Title: Activator of stress genes 1 (ASG1) in Saccharomyces cerevisiae [P40467]

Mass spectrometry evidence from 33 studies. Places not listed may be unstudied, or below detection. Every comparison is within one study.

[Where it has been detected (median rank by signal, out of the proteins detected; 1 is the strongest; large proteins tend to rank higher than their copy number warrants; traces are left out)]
  cultured cells [#2100 of 3900 (27 studies, middle half 1600 to 2400)]

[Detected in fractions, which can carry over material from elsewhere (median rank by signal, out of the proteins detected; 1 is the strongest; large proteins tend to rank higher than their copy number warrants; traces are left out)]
  cultured cells, chromatin [#720 of 4300 (2 studies, 510 to 930)]

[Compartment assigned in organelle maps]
  nucleus [yeast cells]

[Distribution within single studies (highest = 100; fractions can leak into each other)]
  fractions of cultured cells: 24,000 g pellet 100, 12,000 g pellet 93, 78,000 g pellet 81, 6,000 g pellet 70, down to cytosol 11

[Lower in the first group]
  tunicamycin (4 h) vs untreated [wild-type Saccharomyces cerevisiae cells grown in SCD medium]: 1.7× (n=4)
  Zeocin vs untreated, in wild-type cells [chromatin fraction of alpha-factor G1-arrested Saccharomyces cerevisiae cells]: 1.6× (n=3)

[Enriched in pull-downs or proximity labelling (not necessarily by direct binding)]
  V5-Pdr3 pull-down vs untagged control, both under import stress [anti-V5 pull-downs of V5-Pdr3 from W303 yeast cells vs anti-V5 pull-downs from W303 yeast cells (no V5 tag control)]: quantified only in import stress (n=2)

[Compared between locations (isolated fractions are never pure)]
  Elo3-isolated ER membranes vs whole cell lysate [Saccharomyces cerevisiae cells expressing Elo3 bait grown in SCD complete medium]: 1.6× higher (n=3)
  Rtn1-isolated ER membranes vs whole cell lysate [Saccharomyces cerevisiae cells expressing Rtn1 bait grown in SCD complete medium]: 1.6× higher (n=3)

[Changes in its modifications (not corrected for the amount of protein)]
  S11 phosphorylation (P40467): nitrogen starvation vs exponential growth, wild type [Saccharomyces cerevisiae wild-type cells grown in synthetic dextrose complete medium]: 1.6× lower (n=6)
  S166 phosphorylation (P40467): starvation vs exponential growth [Saccharomyces cerevisiae BY4741 cells]: 2.3× lower (n=2)
  S713 phosphorylation (P40467): rim15 deletion vs wild type, both treated with rapamycin for 1 h [Saccharomyces cerevisiae cells grown in synthetic dextrose complete medium]: 2.3× lower (n=3)
  S713 phosphorylation (P40467): starvation vs exponential growth [Saccharomyces cerevisiae BY4741 cells]: 2.4× higher (n=2)
  S816 phosphorylation (P40467): starvation vs exponential growth [Saccharomyces cerevisiae BY4741 cells]: 9.7× higher (n=2)
  T200 phosphorylation (P40467): rapamycin for 1 h vs untreated, in npr1 deletion cells [Saccharomyces cerevisiae cells grown in synthetic dextrose complete medium]: 1.6× higher (n=3)
  T200 phosphorylation (P40467): nitrogen starvation vs exponential growth, wild type [Saccharomyces cerevisiae wild-type cells grown in synthetic dextrose complete medium]: 1.7× higher (n=6)